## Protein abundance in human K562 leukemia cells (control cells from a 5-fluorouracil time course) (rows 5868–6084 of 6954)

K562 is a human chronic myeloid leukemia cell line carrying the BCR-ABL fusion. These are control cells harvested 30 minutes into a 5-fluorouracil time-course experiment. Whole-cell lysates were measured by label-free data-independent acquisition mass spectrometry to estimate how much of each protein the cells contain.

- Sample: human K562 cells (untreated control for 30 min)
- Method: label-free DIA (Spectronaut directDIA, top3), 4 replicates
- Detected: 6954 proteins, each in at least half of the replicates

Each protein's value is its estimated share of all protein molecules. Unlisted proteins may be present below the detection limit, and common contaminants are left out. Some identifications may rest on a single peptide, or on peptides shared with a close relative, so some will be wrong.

| Gene | Accession | Protein | Share (ppm) |
| --- | --- | --- | --- |
| SNED1 | Q8TER0 | Sushi, nidogen and EGF-like domain-containing protein 1 | 4.4 |
| USP13 | Q92995 | Ubiquitin carboxyl-terminal hydrolase 13 | 4.4 |
| DONSON | Q9NYP3 | Protein downstream neighbor of Son | 4.4 |
| LRIF1 | Q5T3J3 | Ligand-dependent nuclear receptor-interacting factor 1 | 4.4 |
| TDRD3 | Q9H7E2 | Tudor domain-containing protein 3 | 4.4 |
| LRRC8C | Q8TDW0 | Volume-regulated anion channel subunit LRRC8C | 4.4 |
| TXNDC15 | Q96J42 | Thioredoxin domain-containing protein 15 | 4.3 |
| TCF20 | Q9UGU0 | Transcription factor 20 | 4.3 |
| CARS2 | Q9HA77 | Probable cysteine--tRNA ligase, mitochondrial | 4.3 |
| TCF3 | P15923 | Transcription factor E2-alpha | 4.3 |
| BRD9 | Q9H8M2 | Bromodomain-containing protein 9 | 4.3 |
| NSMAF | Q92636 | Protein FAN | 4.3 |
| FIGNL1 | Q6PIW4 | Fidgetin-like protein 1 | 4.3 |
| PDE6D | O43924 | Retinal rod rhodopsin-sensitive cGMP 3',5'-cyclic phosphodiesterase subunit delta | 4.3 |
| PIP4P1 | Q86T03 | Type 1 phosphatidylinositol 4,5-bisphosphate 4-phosphatase | 4.3 |
| SPOCD1 | Q6ZMY3 | SPOC domain-containing protein 1 | 4.3 |
| TRMT12 | Q53H54 | tRNA wybutosine-synthesizing protein 2 homolog | 4.3 |
| EPB41L5 | Q9HCM4 | Band 4.1-like protein 5 | 4.3 |
| MCRS1 | Q96EZ8 | Microspherule protein 1 | 4.3 |
| PAFAH2 | Q99487 | Platelet-activating factor acetylhydrolase 2, cytoplasmic | 4.3 |
| MED26 | O95402 | Mediator of RNA polymerase II transcription subunit 26 | 4.3 |
| TM7SF2 | O76062 | Delta(14)-sterol reductase TM7SF2 | 4.3 |
| DAG1 | Q14118 | Dystroglycan 1 | 4.3 |
| KIF18B | Q86Y91 | Kinesin-like protein KIF18B | 4.3 |
| MTF2 | Q9Y483 | Metal-response element-binding transcription factor 2 | 4.3 |
| NCOA4 | Q13772 | Nuclear receptor coactivator 4 | 4.3 |
| CKAP2 | Q8WWK9 | Cytoskeleton-associated protein 2 | 4.3 |
| FLYWCH1 | Q4VC44 | FLYWCH-type zinc finger-containing protein 1 | 4.3 |
| ATF6B | Q99941 | Cyclic AMP-dependent transcription factor ATF-6 beta | 4.2 |
| SBF1 | O95248 | Myotubularin-related protein 5 | 4.2 |
| RGPD8 | O14715 | RANBP2-like and GRIP domain-containing protein 8 | 4.2 |
| IMMP1L | Q96LU5 | Mitochondrial inner membrane protease subunit 1 | 4.2 |
| CMTR2 | Q8IYT2 | Cap-specific mRNA (nucleoside-2'-O-)-methyltransferase 2 | 4.2 |
| LIN37 | Q96GY3 | Protein lin-37 homolog | 4.2 |
| GPSM1 | Q86YR5 | G-protein-signaling modulator 1 | 4.2 |
| PHLDB1 | Q86UU1 | Pleckstrin homology-like domain family B member 1 | 4.2 |
| ARNT2 | Q9HBZ2 | Aryl hydrocarbon receptor nuclear translocator 2 | 4.2 |
| LIX1L | Q8IVB5 | LIX1-like protein | 4.2 |
| SNUPN | O95149 | Snurportin-1 | 4.2 |
| SPDYE7P | Q495Y7 | Putative speedy protein E7 | 4.2 |
| ZNF106 | Q9H2Y7 | Zinc finger protein 106 | 4.2 |
| STX17 | P56962 | Syntaxin-17 | 4.2 |
| RPAP2 | Q8IXW5 | Putative RNA polymerase II subunit B1 CTD phosphatase RPAP2 | 4.2 |
| LRRC41 | Q15345 | Leucine-rich repeat-containing protein 41 | 4.2 |
| UPRT | Q96BW1 | Uracil phosphoribosyltransferase homolog | 4.2 |
| PARP2 | Q9UGN5 | Poly [ADP-ribose] polymerase 2 | 4.2 |
| ERCC6 | P0DP91 | Chimeric ERCC6-PGBD3 protein | 4.2 |
| TRPC4AP | Q8TEL6 | Short transient receptor potential channel 4-associated protein | 4.2 |
| SLC16A3 | O15427 | Monocarboxylate transporter 4 | 4.2 |
| ZNF414 | Q96IQ9 | Zinc finger protein 414 | 4.2 |
| CHCHD6 | Q9BRQ6 | MICOS complex subunit MIC25 | 4.2 |
| C1orf174 | Q8IYL3 | UPF0688 protein C1orf174 | 4.2 |
| HNF4A | P41235 | Hepatocyte nuclear factor 4-alpha | 4.2 |
| FBXO44 | Q9H4M3 | F-box only protein 44 | 4.2 |
| ZNF143 | P52747 | Zinc finger protein 143 | 4.2 |
| DAGLB | Q8NCG7 | Diacylglycerol lipase-beta | 4.2 |
| MED28 | Q9H204 | Mediator of RNA polymerase II transcription subunit 28 | 4.2 |
| ATPSCKMT | Q6P4H8 | ATP synthase subunit C lysine N-methyltransferase | 4.1 |
| CDC42SE2 | Q9NRR3 | CDC42 small effector protein 2 | 4.1 |
| FGFR1OP2 | Q9NVK5 | FGFR1 oncogene partner 2 | 4.1 |
| DNAJB9 | Q9UBS3 | DnaJ homolog subfamily B member 9 | 4.1 |
| TIGAR | Q9NQ88 | Fructose-2,6-bisphosphatase TIGAR | 4.1 |
| KCTD7 | Q96MP8 | BTB/POZ domain-containing protein KCTD7 | 4.1 |
| DHX34 | Q14147 | Probable ATP-dependent RNA helicase DHX34 | 4.1 |
| BAP1 | Q92560 | Ubiquitin carboxyl-terminal hydrolase BAP1 | 4.1 |
| GGNBP2 | Q9H3C7 | Gametogenetin-binding protein 2 | 4.1 |
| RGPD1/RGPD2 | P0DJD0 | RANBP2-like and GRIP domain-containing protein 1 | 4.1 |
| UTRN | P46939 | Utrophin | 4.1 |
| SPPL2B | Q8TCT7 | Signal peptide peptidase-like 2B | 4.1 |
| DNAJC5 | Q9H3Z4 | DnaJ homolog subfamily C member 5 | 4.1 |
| GDAP1 | Q8TB36 | Ganglioside-induced differentiation-associated protein 1 | 4.1 |
| AP4S1 | Q9Y587 | AP-4 complex subunit sigma-1 | 4.1 |
| TTC21B | Q7Z4L5 | Tetratricopeptide repeat protein 21B | 4.1 |
| FUNDC1 | Q8IVP5 | FUN14 domain-containing protein 1 | 4.1 |
| UBE2L5 | A0A1B0GUS4 | Ubiquitin-conjugating enzyme E2 L5 | 4.1 |
| DYM | Q7RTS9 | Dymeclin | 4.1 |
| ZFPM2 | Q8WW38 | Zinc finger protein ZFPM2 | 4.1 |
| TP53BP2 | Q13625 | Apoptosis-stimulating of p53 protein 2 | 4.1 |
| ITGB3BP | Q13352 | Centromere protein R | 4.1 |
| YEATS4 | O95619 | YEATS domain-containing protein 4 | 4.1 |
| GTF2H3 | Q13889 | General transcription factor IIH subunit 3 | 4.1 |
| SLC9A6 | Q92581 | Sodium/hydrogen exchanger 6 | 4.1 |
| Mgu | P10746 | Uroporphyrinogen-III synthase | 4.1 |
| PARL | Q9H300 | Presenilin-associated rhomboid-like protein, mitochondrial | 4 |
| NKAPD1 | Q6ZUT1 | Uncharacterized protein NKAPD1 | 4 |
| RASSF5 | Q8WWW0 | Ras association domain-containing protein 5 | 4 |
| CENPS | Q8N2Z9 | Centromere protein S | 4 |
| WASHC2A | Q641Q2 | WASH complex subunit 2A | 4 |
| PHRF1 | Q9P1Y6 | PHD and RING finger domain-containing protein 1 | 4 |
| ZKSCAN1 | P17029 | Zinc finger protein with KRAB and SCAN domains 1 | 4 |
| ROBO2 | Q9HCK4 | Roundabout homolog 2 | 4 |
| CDC42BPG | Q6DT37 | Serine/threonine-protein kinase MRCK gamma | 4 |
| FYN | P06241 | Tyrosine-protein kinase Fyn | 4 |
| CD5L | O43866 | CD5 antigen-like | 4 |
| STMN3 | Q9NZ72 | Stathmin-3 | 4 |
| CENPB | P07199 | Major centromere autoantigen B | 4 |
| TTF1 | Q15361 | Transcription termination factor 1 | 4 |
| RMI2 | Q96E14 | RecQ-mediated genome instability protein 2 | 4 |
| APTX | Q7Z2E3 | Aprataxin | 4 |
| MPRIP | Q6WCQ1 | Myosin phosphatase Rho-interacting protein | 4 |
| RCHY1 | Q96PM5 | RING finger and CHY zinc finger domain-containing protein 1 | 4 |
| CDC25C | P30307 | M-phase inducer phosphatase 3 | 4 |
| ZDHHC3 | Q9NYG2 | Palmitoyltransferase ZDHHC3 | 4 |
| MMS22L | Q6ZRQ5 | Protein MMS22-like | 4 |
| SGK3 | Q96BR1 | Serine/threonine-protein kinase Sgk3 | 4 |
| PPP2R5B | Q15173 | Serine/threonine-protein phosphatase 2A 56 kDa regulatory subunit beta isoform | 4 |
| CILP2 | Q8IUL8 | Cartilage intermediate layer protein 2 | 4 |
| WDR13 | Q9H1Z4 | WD repeat-containing protein 13 | 4 |
| DAPK3 | O43293 | Death-associated protein kinase 3 | 4 |
| ATG2A | Q2TAZ0 | Autophagy-related protein 2 homolog A | 4 |
| KLHL8 | Q9P2G9 | Kelch-like protein 8 | 4 |
| GALNT9 | Q9HCQ5 | Polypeptide N-acetylgalactosaminyltransferase 9 | 4 |
| DCAF11 | Q8TEB1 | DDB1- and CUL4-associated factor 11 | 4 |
| PIKFYVE | Q9Y2I7 | 1-phosphatidylinositol 3-phosphate 5-kinase | 4 |
| CCNDBP1 | O95273 | Cyclin-D1-binding protein 1 | 4 |
| ATG13 | O75143 | Autophagy-related protein 13 | 4 |
| CENPP | Q6IPU0 | Centromere protein P | 4 |
| ASRGL1 | Q7L266 | Isoaspartyl peptidase/L-asparaginase | 4 |
| THAP7 | Q9BT49 | THAP domain-containing protein 7 | 4 |
| TRIM38 | O00635 | E3 ubiquitin-protein ligase TRIM38 | 3.9 |
| PPFIBP2 | Q8ND30 | Liprin-beta-2 | 3.9 |
| ASAP3 | Q8TDY4 | Arf-GAP with SH3 domain, ANK repeat and PH domain-containing protein 3 | 3.9 |
| NEK3 | P51956 | Serine/threonine-protein kinase Nek3 | 3.9 |
| ARK2N | Q96B23 | Protein ARK2N | 3.9 |
| IGF1 | P05019 | Insulin-like growth factor 1 | 3.9 |
| EDRF1 | Q3B7T1 | Erythroid differentiation-related factor 1 | 3.9 |
| SCYL3 | Q8IZE3 | Protein-associating with the carboxyl-terminal domain of ezrin | 3.9 |
| DNAH7 | Q8WXX0 | Dynein axonemal heavy chain 7 | 3.9 |
| KIF13B | Q9NQT8 | Kinesin-like protein KIF13B | 3.9 |
| CALCOCO1 | Q9P1Z2 | Calcium-binding and coiled-coil domain-containing protein 1 | 3.9 |
| FOXRED2 | Q8IWF2 | FAD-dependent oxidoreductase domain-containing protein 2 | 3.9 |
| C19orf47 | Q8N9M1 | Uncharacterized protein C19orf47 | 3.9 |
| ITGAV | P06756 | Integrin alpha-V | 3.9 |
| JUN | P05412 | Transcription factor Jun | 3.9 |
| CCDC13 | Q8IYE1 | Coiled-coil domain-containing protein 13 | 3.9 |
| MAN2C1 | Q9NTJ4 | Alpha-mannosidase 2C1 | 3.9 |
| ZNF830 | Q96NB3 | Zinc finger protein 830 | 3.9 |
| PRR11 | Q96HE9 | Proline-rich protein 11 | 3.9 |
| EIF2AK4 | Q9P2K8 | eIF-2-alpha kinase GCN2 | 3.9 |
| TRMT2B | Q96GJ1 | tRNA (uracil-5-)-methyltransferase homolog B | 3.9 |
| TAF1B | Q53T94 | TATA box-binding protein-associated factor RNA polymerase I subunit B | 3.9 |
| RSPRY1 | Q96DX4 | RING finger and SPRY domain-containing protein 1 | 3.9 |
| USP1 | O94782 | Ubiquitin carboxyl-terminal hydrolase 1 | 3.9 |
| CSRP1 | P21291 | Cysteine and glycine-rich protein 1 | 3.9 |
| TAF5L | O75529 | TAF5-like RNA polymerase II p300/CBP-associated factor-associated factor 65 kDa subunit 5L | 3.9 |
| GSTT1 | P30711 | Glutathione S-transferase theta-1 | 3.9 |
| WDTC1 | Q8N5D0 | WD and tetratricopeptide repeats protein 1 | 3.8 |
| TCF12 | Q99081 | Transcription factor 12 | 3.8 |
| NGRN | Q9NPE2 | Neugrin | 3.8 |
| MSRB2 | Q9Y3D2 | Methionine-R-sulfoxide reductase B2, mitochondrial | 3.8 |
| XXYLT1 | Q8NBI6 | Xyloside xylosyltransferase 1 | 3.8 |
| GFI1B | Q5VTD9 | Zinc finger protein Gfi-1b | 3.8 |
| MCOLN1 | Q9GZU1 | Mucolipin-1 | 3.8 |
| C1orf198 | Q9H425 | Uncharacterized protein C1orf198 | 3.8 |
| UIMC1 | Q96RL1 | BRCA1-A complex subunit RAP80 | 3.8 |
| MKRN1 | Q9UHC7 | E3 ubiquitin-protein ligase makorin-1 | 3.8 |
| NRDE2 | Q9H7Z3 | Nuclear exosome regulator NRDE2 | 3.8 |
| TPST2 | O60704 | Protein-tyrosine sulfotransferase 2 | 3.8 |
| AGPAT2 | O15120 | 1-acyl-sn-glycerol-3-phosphate acyltransferase beta | 3.8 |
| TMEM168 | Q9H0V1 | Transmembrane protein 168 | 3.8 |
| TPRN | Q4KMQ1 | Taperin | 3.8 |
| IFI16 | Q16666 | Gamma-interferon-inducible protein 16 | 3.8 |
| GPSM3 | Q9Y4H4 | G-protein-signaling modulator 3 | 3.8 |
| TSEN2 | Q8NCE0 | tRNA-splicing endonuclease subunit Sen2 | 3.8 |
| HEATR6 | Q6AI08 | HEAT repeat-containing protein 6 | 3.7 |
| WBP4 | O75554 | WW domain-binding protein 4 | 3.7 |
| HDAC10 | Q969S8 | Polyamine deacetylase HDAC10 | 3.7 |
| AGO3 | Q9H9G7 | Protein argonaute-3 | 3.7 |
| GPATCH1 | Q9BRR8 | G patch domain-containing protein 1 | 3.7 |
| SLC35F2 | Q8IXU6 | Solute carrier family 35 member F2 | 3.7 |
| DNLZ | Q5SXM8 | DNL-type zinc finger protein | 3.7 |
| CALCOCO2 | Q13137 | Calcium-binding and coiled-coil domain-containing protein 2 | 3.7 |
| DVL3 | Q92997 | Segment polarity protein dishevelled homolog DVL-3 | 3.7 |
| STK32C | Q86UX6 | Serine/threonine-protein kinase 32C | 3.7 |
| ZDHHC17 | Q8IUH5 | Palmitoyltransferase ZDHHC17 | 3.7 |
| FAM76B | Q5HYJ3 | Protein FAM76B | 3.7 |
| CNTN3 | Q9P232 | Contactin-3 | 3.7 |
| CARD19 | Q96LW7 | Caspase recruitment domain-containing protein 19 | 3.7 |
| ABCC10 | Q5T3U5 | ATP-binding cassette sub-family C member 10 | 3.7 |
| TMC6 | Q7Z403 | Transmembrane channel-like protein 6 | 3.7 |
| PYGO2 | Q9BRQ0 | Pygopus homolog 2 | 3.7 |
| NFAT5 | O94916 | Nuclear factor of activated T-cells 5 | 3.7 |
| ING4 | Q9UNL4 | Inhibitor of growth protein 4 | 3.7 |
| GON4L | Q3T8J9 | GON-4-like protein | 3.7 |
| TEDC1 | Q86SX3 | Tubulin epsilon and delta complex protein 1 | 3.7 |
| FANCL | Q9NW38 | E3 ubiquitin-protein ligase FANCL | 3.7 |
| PECR | Q9BY49 | Peroxisomal trans-2-enoyl-CoA reductase | 3.7 |
| MED9 | Q9NWA0 | Mediator of RNA polymerase II transcription subunit 9 | 3.7 |
| JAG2 | Q9Y219 | Protein jagged-2 | 3.7 |
| DENND4C | Q5VZ89 | DENN domain-containing protein 4C | 3.7 |
| CDCA3 | Q99618 | Cell division cycle-associated protein 3 | 3.7 |
| TJAP1 | Q5JTD0 | Tight junction-associated protein 1 | 3.7 |
| L3MBTL2 | Q969R5 | Lethal(3)malignant brain tumor-like protein 2 | 3.7 |
| NSL1 | Q96IY1 | Kinetochore-associated protein NSL1 homolog | 3.7 |
| RTL10 | Q7L3V2 | Protein Bop | 3.7 |
| TNRC6A | Q8NDV7 | Trinucleotide repeat-containing gene 6A protein | 3.7 |
| UMAD1 | C9J7I0 | UBAP1-MVB12-associated (UMA)-domain containing protein 1 | 3.7 |
| NHEJ1 | Q9H9Q4 | Non-homologous end-joining factor 1 | 3.7 |
| SLC30A7 | Q8NEW0 | Zinc transporter 7 | 3.6 |
| GCFC2 | P16383 | Intron Large complex component GCFC2 | 3.6 |
| WDSUB1 | Q8N9V3 | WD repeat, SAM and U-box domain-containing protein 1 | 3.6 |
| ING1 | Q9UK53 | Inhibitor of growth protein 1 | 3.6 |
| AFF4 | Q9UHB7 | AF4/FMR2 family member 4 | 3.6 |
| UBXN2A | P68543 | UBX domain-containing protein 2A | 3.6 |
| TYW3 | Q6IPR3 | tRNA wybutosine-synthesizing protein 3 homolog | 3.6 |
| TRMU | O75648 | Mitochondrial tRNA-specific 2-thiouridylase 1 | 3.6 |
| AKR1E2 | Q96JD6 | 1,5-anhydro-D-fructose reductase | 3.6 |
| ACOX3 | O15254 | Peroxisomal acyl-coenzyme A oxidase 3 | 3.6 |
| ZNF768 | Q9H5H4 | Zinc finger protein 768 | 3.6 |
| SUOX | P51687 | Sulfite oxidase, mitochondrial | 3.6 |
| SPECC1L | Q69YQ0 | Cytospin-A | 3.6 |
| RALGAPA1 | Q6GYQ0 | Ral GTPase-activating protein subunit alpha-1 | 3.6 |
| PHF8 | Q9UPP1 | Histone lysine demethylase PHF8 | 3.6 |
| AFTPH | Q6ULP2 | Aftiphilin | 3.6 |
| MICAL1 | Q8TDZ2 | [F-actin]-monooxygenase MICAL1 | 3.6 |
| CLK4 | Q9HAZ1 | Dual specificity protein kinase CLK4 | 3.6 |
| KBTBD8 | Q8NFY9 | Kelch repeat and BTB domain-containing protein 8 | 3.6 |